**treP PTS system trehalose-specific EIIBC component in Bacillus subtilis**

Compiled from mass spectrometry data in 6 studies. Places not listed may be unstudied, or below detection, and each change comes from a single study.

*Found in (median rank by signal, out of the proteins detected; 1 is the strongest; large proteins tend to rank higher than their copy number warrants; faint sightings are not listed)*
• cultured cells — no. 240 of 1700 (5 studies, 200 to 1200)

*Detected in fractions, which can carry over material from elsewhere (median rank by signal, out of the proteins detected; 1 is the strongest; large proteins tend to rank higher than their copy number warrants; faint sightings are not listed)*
• cultured cells, soluble fraction — no. 380 of 1700 (1 study)

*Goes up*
• 30 min at 54 °C vs before heat shock, ymcA deletion — Bacillus subtilis cultures grown in LB medium at 37 °C — 1.9× (n=3)
• 60 min at 54 °C vs before heat shock, ymcA deletion — Bacillus subtilis cultures grown in LB medium at 37 °C — 2.2× (n=3)
• ymcA deletion vs wild type, 60 min after shift to 54 °C — Bacillus subtilis cultures grown in LB medium at 37 °C — 2.1× (n=3)

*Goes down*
• 3% ethanol (60 min) vs untreated — Bacillus subtilis PY79 wild-type cells — 1.5× (n=3)
• 3% ethanol (60 min) vs untreated, in rsbRA/rsbS stop-codon strain — Bacillus subtilis PY79 cells with stop codons in rsbRA and rsbS and deletion of other stressosome components — 2× (n=3)
• stressosome component deletion vs wild type, untreated — Bacillus subtilis PY79 cells with clean deletion of rsbRA-rsbS and all other stressosome components vs Bacillus subtilis PY79 wild-type cells — 1.6× (n=3)
• transition phase vs late exponential phase, wild type — Bacillus subtilis 168 cells grown in LB — 2.3× (n=4)
• transition phase vs late exponential phase, ymcA deletion — Bacillus subtilis 168 cells grown in LB — 2× (n=4)
• transition phase vs late exponential phase, (p)ppGpp0 mutant — Bacillus subtilis 168 cells grown in LB — 1.7× (n=4)
• 20 h vs 8 h of biofilm growth — pellicle biofilm of Bacillus subtilis NCIB 3610 — quantified only in 8 h (n=3)
• 32 h vs 8 h of biofilm growth — pellicle biofilm of Bacillus subtilis NCIB 3610 — quantified only in 8 h (n=3)